## Bacillus subtilis oxdC, Oxalate decarboxylase OxdC [O34714]

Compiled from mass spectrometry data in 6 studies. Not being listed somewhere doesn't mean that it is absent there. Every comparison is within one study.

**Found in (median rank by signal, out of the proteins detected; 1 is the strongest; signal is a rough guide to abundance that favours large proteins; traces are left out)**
  spores and germinating cells	no. 19 of 1500 (1 study)
  cultured cells	no. 550 of 1600 (3 studies, 440 to 1200)

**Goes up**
  3% ethanol (60 min) vs untreated, in stressosome deletion strain [Bacillus subtilis PY79 cells with clean deletion of rsbRA-rsbS and all other stressosome components]: 36× (n=3)
  3% ethanol (60 min) vs untreated, in rsbRA/rsbS stop-codon strain [Bacillus subtilis PY79 cells with stop codons in rsbRA and rsbS and deletion of other stressosome components]: 300× (n=3)
  transition phase vs late exponential phase, wild type [Bacillus subtilis 168 cells grown in LB]: 3× (n=4)
  transition phase vs late exponential phase, ymcA deletion [Bacillus subtilis 168 cells grown in LB]: quantified only in ΔymcA transition (n=4)
  20 h vs 8 h of biofilm growth [pellicle biofilm of Bacillus subtilis NCIB 3610]: 2.7× (n=3)